**DDX10, Probable ATP-dependent RNA helicase DDX10, Homo sapiens [Q13206] (entries 1 to 212 of 637)**

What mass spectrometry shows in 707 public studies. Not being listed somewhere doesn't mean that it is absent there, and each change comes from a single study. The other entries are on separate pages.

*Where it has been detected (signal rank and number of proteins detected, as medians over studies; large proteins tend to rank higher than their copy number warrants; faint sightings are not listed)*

soleus muscle: #120 of 5800 (1 study)
NCI-H929 cells: #790 of 8500 (1 study)
RC-K8 cells: #770 of 7800 (1 study)
SNU-C5 cells (Homo sapiens with Escherichia coli): #900 of 9100 (1 study)
CHP-212 cells: #420 of 1900 (1 study)
D283 Med cells: #960 of 9600 (1 study)
RCC4 cells: #790 of 6300 (1 study)
SNU-C5 cells: #910 of 8000 (1 study)
MEL202 R625G-DEG cells: #920 of 7900 (1 study)
osteosarcoma cells: #900 of 7100 (1 study)
PSN1 cells: #1100 of 8900 (1 study)
JJN-3 cells: #1000 of 8400 (1 study)
RD cells (Homo sapiens with Enterovirus A71): #590 of 2600 (1 study)
293T cells: #1000 of 7600 (1 study)
NCI-H1568 cells: #1000 of 7200 (1 study)
293T cells (Homo sapiens with Severe acute respiratory syndrome coronavirus 2): #1000 of 7600 (1 study)
imBMEP-A cells: #710 of 3500 (1 study)
1321N1 cells: #1300 of 11000 (1 study)
SK-N-BE(2) cells (Homo sapiens with Human alphaherpesvirus 3): #930 of 5600 (1 study)
SU.86.86 cells: #1100 of 7900 (1 study)
MDA-MB-231-LM2 cells: #950 of 5600 (1 study)
cancer cell lines: #1100 of 6900 (2 studies, 760 to 1400)
LM2 cells: #1100 of 7400 (1 study)
KBM-7 cells: #1200 of 7500 (1 study)
TEX cells: #1200 of 6800 (1 study)
A549 cells (Homo sapiens with Human adenovirus C serotype 5): #1100 of 5600 (1 study)
myoblasts (Homo sapiens with Zika virus): #830 of 3300 (1 study)
TIG-3 cells: #1200 of 6700 (1 study)
fibroblasts (Homo sapiens with Human betaherpesvirus 5): #1300 of 6900 (1 study)
NALM-6 cells: #1400 of 8100 (1 study)
Caco-2 cells (Homo sapiens with Severe acute respiratory syndrome coronavirus 2): #1100 of 5100 (4 studies, 1000 to 2500)
OCI-Ly1 cells: #1400 of 7900 (1 study)
cultured cancer cells: #1400 of 8300 (1 study)
giant cell tumor of bone cells: #1300 of 7000 (1 study)
WM239A cells: #1300 of 7200 (1 study)
UM-UC-3 cells: #1100 of 5200 (1 study)
KYSE-270 cells: #1500 of 8300 (1 study)
cervical squamous cell carcinoma cells: #1300 of 6300 (1 study)
neuroblastoma cells: #1000 of 3800 (1 study)
OMM2.5 cells: #960 of 3400 (1 study)
JeKo-1 cells: #1200 of 5500 (1 study)
cultured breast cell line: #1400 of 6900 (1 study)
THP-1 macrophages (Homo sapiens with Vaccinia virus): #1400 of 7200 (1 study)
MD55A3 cells: #1500 of 7700 (1 study)
T2 cells: #1200 of 4700 (1 study)
OVCAR-8 cells: #1400 of 6300 (2 studies, 910 to 1900)
Flp-In T-REx 293 cells: #1600 of 8300 (1 study)
embryonic stem cells: #1500 of 7100 (6 studies, 890 to 3200)
HEL cells: #1300 of 5500 (1 study)
U937 cells: #1300 of 5400 (6 studies, 710 to 2500)
BT-20 cells: #1600 of 8100 (1 study)
RKO cells: #1300 of 5600 (8 studies, middle half 1300 to 1600)
ChiPS4 cells: #1100 of 3900 (1 study)
N/TERT-1 keratinocytes: #1500 of 6900 (1 study)
ME-1 cells: #1400 of 5800 (1 study)
OV231 cells: #1600 of 7200 (1 study)
SNU-423 cells: #1500 of 6600 (1 study)
RD cells: #1600 of 7700 (2 studies, 1300 to 2000)
bone marrow mesenchymal stem cells: #1600 of 7100 (1 study)
RH36 cells: #1200 of 4300 (1 study)
PEO1 cells: #1500 of 6300 (1 study)
1BR3-hTERT cells: #1700 of 7400 (1 study)
Huh7 cells (Homo sapiens with Severe acute respiratory syndrome coronavirus 2): #1500 of 5900 (2 studies, 1100 to 1800)
LP-1 cells: #1800 of 8100 (1 study)
K029A cells: #1600 of 6600 (1 study)
stem cell-derived cerebral organoids: #1500 of 5600 (1 study)
gastric cancer cell lines: #1700 of 7500 (1 study)
Huh7 cells (Homo sapiens with MERS coronavirus): #1600 of 6900 (1 study)
iPSC-derived cardiac cells: #1700 of 6800 (1 study)
pancreatic cancer cells: #1600 of 6300 (3 studies, 900 to 2100)
MIA PaCa-2 cells: #1600 of 6100 (9 studies, middle half 1100 to 1700)
tumor pericytes: #1500 of 5600 (1 study)
prostate cancer cells: #1900 of 8400 (2 studies, 680 to 3100)
brain microvascular endothelial cells: #1600 of 5900 (2 studies, 1200 to 1900)
Panc 10.05 cells: #1500 of 5500 (1 study)
SUM159PT cells: #1500 of 5600 (5 studies, 900 to 2500)
Hep3B2.1-7 cells: #1700 of 6600 (1 study)
HT-29 cells: #1800 of 7100 (6 studies, 1500 to 3500)
KG-1a cells: #1600 of 6000 (1 study)
PLB-985 cells: #1600 of 5900 (1 study)
KCNR cells: #2000 of 8700 (1 study)
BLM cells: #1900 of 7700 (1 study)
T24 cells: #1900 of 7700 (2 studies, 1600 to 2200)
ERα-CALUX cells: #1500 of 4700 (1 study)
HL-60 cells: #1600 of 5500 (4 studies, 1000 to 2600)
HepAD38 cells: #1500 of 4400 (1 study)
451Lu cells: #1400 of 4000 (1 study)
hTERT RPE-1 cells: #2000 of 7800 (2 studies, 1500 to 2400)
Calu-3 cells (Homo sapiens with Severe acute respiratory syndrome coronavirus 2): #1900 of 7400 (3 studies, 1400 to 4000)
glioblastoma cells: #1900 of 7200 (1 study)
SF188 cells: #1200 of 2800 (1 study)
MDA-MB-435 cells: #1000 of 2000 (1 study)
U2OS cells: #1800 of 6400 (15 studies, middle half 1200 to 2600)
SW480 and SW620 cells: #1400 of 3700 (1 study)
HCT116 cells: #1700 of 5400 (31 studies, middle half 1400 to 2100)
Hs 578T cells: #1700 of 5600 (2 studies, 1200 to 2300)
Huh7 cells (Homo sapiens with SARS coronavirus): #1900 of 6500 (1 study)
SK-N-BE(2) cells: #1900 of 6600 (2 studies, 880 to 2900)
ovarian tumor: #2000 of 7300 (1 study)
SK-MEL-28 cells: #2500 of 11000 (1 study)
HEL92.1.7 cells: #1800 of 5800 (1 study)
colorectal cancer organoids: #1900 of 6200 (1 study)
induced pluripotent stem cells: #2100 of 7700 (15 studies, middle half 1800 to 2300)
A673 cells: #1800 of 5900 (2 studies, 1000 to 2600)
BE(2)-C cells: #1800 of 5400 (2 studies, 1400 to 2100)
HFFF-TERT fibroblasts (Homo sapiens with Human betaherpesvirus 5): #2000 of 7000 (2 studies, 1900 to 2200)
IMR-32 cells: #1400 of 3200 (1 study)
fibroblasts (Homo sapiens with Murine respirovirus): #2100 of 7300 (1 study)
SW1463 cells: #2300 of 8600 (1 study)
LNCaP AI cells: #2000 of 6700 (1 study)
A1847 cells: #1600 of 4400 (1 study)
Panc-1 cells: #2000 of 6600 (5 studies, 1000 to 2900)
LS180 cells: #2600 of 11000 (1 study)
proximal tubular epithelial cells: #2000 of 6400 (1 study)
osteoblasts: #2100 of 7100 (1 study)
iPSC-derived neurons: #2300 of 8100 (3 studies, 2100 to 5700)
HFFF2 cells (Homo sapiens with Human betaherpesvirus 5): #2100 of 6800 (1 study)
HT-1080 cells: #2000 of 6200 (4 studies, 230 to 2400)
SW620 cells: #2100 of 6700 (4 studies, 1100 to 2900)
trophectoderm-like cells: #2300 of 8600 (1 study)
ovarian clear cell carcinoma cells: #2000 of 6100 (1 study)
MFM223 and MDA-MB-231 cells: #2100 of 6900 (1 study)
SIG-M5 cells: #2000 of 5800 (1 study)
SCC13 cells: #1700 of 4400 (1 study)
fibroblasts: #2200 of 7300 (3 studies, 2000 to 2300)
SKM-1 cells: #2000 of 6000 (1 study)
MAST109 cells: #2400 of 8700 (1 study)
GP2d cells: #2000 of 6200 (1 study)
KG-1 cells: #2000 of 6000 (1 study)
SW480 cells: #2100 of 6700 (8 studies, middle half 1600 to 2900)
hematopoietic stem cells: #1500 of 3500 (1 study)
SH-SY5Y cells: #2300 of 8000 (10 studies, middle half 2100 to 2800)
LS1034 cells: #2300 of 7900 (1 study)
EGI-1 cells: #2000 of 5800 (1 study)
low-grade serous ovarian cancer cells: #1500 of 3400 (1 study)
KMS-34 cells: #1800 of 4700 (1 study)
RPMI-8226 cells: #2100 of 6200 (2 studies, 800 to 3300)
BT-549 cells: #2200 of 7200 (2 studies, 1500 to 3000)
SK-MEL-147 cells: #2300 of 8000 (1 study)
Jurkat cells: #2100 of 6300 (16 studies, middle half 1700 to 2500)
AMO-1 cells: #1700 of 3900 (2 studies, 460 to 2900)
A549 cells (Homo sapiens with Influenza A virus): #2200 of 7100 (4 studies, 1300 to 3800)
NCI-H1975 cells: #2400 of 7900 (1 study)
HFFF-TERT fibroblasts (Homo sapiens with Vaccinia virus): #2200 of 6900 (2 studies, 2000 to 2500)
HEK293 cells: #2200 of 6800 (35 studies, middle half 1700 to 2800)
OMM2.3 cells: #1500 of 3300 (1 study)
MDA-MB-468 cells: #2100 of 6200 (4 studies, 710 to 2200)
HFFF-TERT fibroblasts (Homo sapiens with human cytomegalovirus): #2300 of 7300 (1 study)
K562 cells: #2100 of 6200 (19 studies, middle half 1600 to 2600)
HFFF-TERT fibroblasts: #2300 of 6900 (2 studies, 2000 to 2500)
AML cells: #2200 of 6200 (2 studies, 950 to 3300)
kidney tubular epithelial cells: #2600 of 9200 (1 study)
PL-21 cells: #2100 of 5700 (1 study)
UT-7 cells: #2100 of 5900 (1 study)
H460 cells: #1900 of 4800 (2 studies, 1600 to 2200)
MEG-01 cells: #2400 of 7300 (2 studies, 2000 to 2700)
SK-BR-3 cells: #2100 of 5600 (3 studies, 990 to 2200)
RS4;11 cells: #2100 of 5800 (1 study)
Huh7 cells: #2400 of 7300 (10 studies, middle half 2100 to 3300)
H9 embryonic stem cells: #1900 of 4600 (1 study)
A549 cells (Homo sapiens with Simian adenovirus Y25 with Severe acute respiratory syndrome coronavirus 2): #2200 of 6400 (1 study)
SET-2 cells: #2200 of 5900 (1 study)
NB4 cells: #2200 of 6000 (1 study)
HCCLM3 cells: #2200 of 5800 (1 study)
KM12 cells: #2100 of 5500 (2 studies)
HAP1 cells: #2400 of 7100 (11 studies, middle half 1100 to 2600)
HMy2.C1R cells: #2500 of 7700 (1 study)
pluripotent stem cells: #2100 of 5600 (1 study)
A431 cells: #2500 of 8000 (2 studies, 2300 to 2800)
TT cells: #2600 of 8100 (1 study)
Kasumi-1 cells: #1900 of 4500 (3 studies, 1400 to 2400)
GAMG cells: #2400 of 7000 (2 studies, 2100 to 2600)
BT-474 cells: #2500 of 7700 (2 studies, 1600 to 3500)
melanoma: #2500 of 7300 (1 study)
Calu-3 cells: #2500 of 7400 (2 studies, 1100 to 3900)
MCF-7 cells: #2400 of 6600 (17 studies, middle half 1900 to 3100)
EA.hy926 cells: #2600 of 7900 (2 studies, 1800 to 3400)
fibroblasts (Homo sapiens with human cytomegalovirus): #2400 of 6600 (1 study)
CuFi-5 cells: #1800 of 3700 (1 study)
MOLT-4 cells: #2200 of 5600 (2 studies, 1900 to 2500)
OCI cells: #1500 of 2600 (1 study)
HEK293T cells: #2200 of 5800 (33 studies, middle half 1300 to 2600)
iPSC-derived cardiomyocyte differentiation culture: #1900 of 4400 (1 study)
A549-ACE2 cells (Homo sapiens with Severe acute respiratory syndrome coronavirus 2): #2200 of 5700 (3 studies, 2200 to 3500)
WPMY-1 cells: #1600 of 3100 (1 study)
THP-1 cells: #2300 of 6000 (11 studies, middle half 1800 to 3200)
A549-ACE2 cells: #2200 of 5700 (3 studies, 2200 to 3500)
iPS cells: #2000 of 4300 (3 studies, 1900 to 2200)
RMG-1 cells: #1500 of 2500 (1 study)
SK-MEL-2 cells: #2400 of 6600 (1 study)
MM6 cells: #2300 of 5900 (1 study)
Ewing sarcoma xenograft tumors (Homo sapiens with Mus musculus): #2300 of 5600 (1 study)
SD-1 cells: #2300 of 5700 (1 study)
HepG2 cells: #2400 of 6400 (18 studies, middle half 2000 to 3000)
NCI-H23 cells: #2200 of 5400 (2 studies, 1300 to 3200)
OCI-AML2 cells: #2200 of 5200 (2 studies, 2000 to 2400)
acute myeloid leukemia cells: #2000 of 4300 (1 study)
HMC3 cells: #2800 of 8100 (2 studies, 2600 to 2900)
AsPC-1 cells: #2500 of 6700 (1 study)
ARPE-19 cells: #2500 of 6600 (2 studies, 2300 to 2700)
Ramos cells: #2500 of 6600 (3 studies, 2100 to 3700)
CHLA-266 cells: #1600 of 2700 (1 study)
embryoid bodies: #2600 of 7200 (1 study)
renal proximal tubular epithelial cells: #2700 of 7500 (1 study)
HD-MB03 cells: #2000 of 4300 (2 studies, 1900 to 2200)
MDA-MB-231 cells: #2300 of 5600 (23 studies, middle half 1500 to 2900)
Flp-In 293 cells: #2700 of 7700 (1 study)
triple-negative breast cancer cells: #1500 of 2300 (1 study)
mesenchymal stem cells: #2600 of 6900 (2 studies, 1800 to 3400)
ACH-3P cells: #1600 of 2600 (1 study)
MCF10A cells: #2700 of 7200 (5 studies, 830 to 3300)
H441 cells: #2800 of 7600 (3 studies, 1800 to 3000)